**Sumo1 Small ubiquitin-related modifier 1, Rattus norvegicus**

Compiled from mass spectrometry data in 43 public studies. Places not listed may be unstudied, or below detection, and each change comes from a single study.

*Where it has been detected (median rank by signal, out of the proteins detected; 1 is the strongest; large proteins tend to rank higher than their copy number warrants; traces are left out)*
• INS-1E cells — no. 390 of 10000 (1 study)
• spleen — no. 480 of 2600 (1 study)
• heart primordium — no. 900 of 7200 (1 study)
• atrial cardiomyocytes — no. 790 of 4400 (1 study)
• bone marrow mesenchymal stromal cells — no. 1200 of 7300 (1 study)
• submandibular gland — no. 980 of 4700 (1 study)
• kidney — no. 1300 of 7300 (3 studies, 1100 to 2000)
• NR8383 cells — no. 1300 of 6000 (1 study)
• testis — no. 920 of 2900 (3 studies, 900 to 1300)
• glomerulus — no. 1300 of 6200 (1 study)
• cultured neuronal cells — no. 1400 of 6300 (1 study)
• primitive heart tube — no. 1500 of 7100 (1 study)
• thymus — no. 1100 of 3800 (1 study)
• PC12 cells — no. 980 of 2700 (2 studies, 970 to 990)
• spermatocytes — no. 1300 of 4300 (1 study)
• kidney tubules — no. 1500 of 5900 (1 study)
• Sertoli cells — no. 1400 of 4400 (1 study)
• INS-1 cells — no. 1500 of 5000 (1 study)
• liver — no. 1300 of 3600 (4 studies, 590 to 1500)
• astrocytes — no. 1400 of 3700 (1 study)
• spermatids — no. 1500 of 4200 (1 study)
• lung — no. 2000 of 6400 (2 studies, 1200 to 2700)
• oligodendrocyte precursor cells — no. 1600 of 3400 (1 study)
• hippocampus — no. 2300 of 6400 (4 studies, 1900 to 3100)
• R28 cells — no. 1900 of 4200 (1 study)
• brain — no. 1600 of 2800 (3 studies, 1400 to 1600)
• RCS cells — no. 1800 of 3400 (1 study)
• trigeminal ganglion — no. 2200 of 4800 (1 study)
• INS-1 832/13 cells — no. 1800 of 3200 (1 study)
• heart — no. 2500 of 5400 (4 studies, 1300 to 4500)
• heart left ventricle — no. 2000 of 2800 (1 study)
• frontal cortex — no. 3100 of 5800 (2 studies, 1600 to 4600)
• cardiomyocytes — no. 3100 of 5500 (1 study)
• spinal cord — no. 3300 of 6200 (3 studies, 2100 to 4900)
• cortical neurons — no. 3000 of 4700 (1 study)
• right atrium — no. 3400 of 5700 (1 study)
• right ventricle — no. 3300 of 5300 (1 study)
• left atrium — no. 3500 of 5600 (1 study)
• left ventricle — no. 3400 of 5400 (1 study)

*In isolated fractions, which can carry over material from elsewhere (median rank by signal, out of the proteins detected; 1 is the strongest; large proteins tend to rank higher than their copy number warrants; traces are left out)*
• INS-1E cells, nucleus — no. 140 of 9300 (1 study)
• cultured neuronal cells, culture medium — no. 690 of 2900 (1 study)
• INS-1E cells, membranes — no. 2000 of 9300 (1 study)

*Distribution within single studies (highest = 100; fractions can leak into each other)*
• spleen 100, testis 52, liver 30, kidney 26, down to heart 20
• fractions of INS-1E cells: nucleus 100, whole 18, cytoplasm 2, membranes 2

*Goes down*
• rat PC12 cells (total cell lysate) | ATG5 knockout vs wild type | 2.5× (n=3)

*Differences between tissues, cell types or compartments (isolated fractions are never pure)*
• femoral bone tissue of rats | defect callus with scaffold vs contralateral bone, diabetic rats, 21 days | 1.4× lower (n=4)
• Rattus norvegicus INS-1E cells | cytoplasm vs total lysate | 11× lower (n=3)
• Rattus norvegicus INS-1E cells | membrane fraction vs total lysate | 12× lower (n=3)
• Rattus norvegicus INS-1E cells | nucleus vs total lysate | 4.2× higher (n=3)
• Rattus norvegicus | testis vs liver, both fresh frozen | 1.5× higher (n=4)

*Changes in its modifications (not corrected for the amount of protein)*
• S2 phosphorylation (Q5I0H3): differentiated rat L6 myotubes | hyperosmotic stress vs untreated | 1.8× lower (n=3)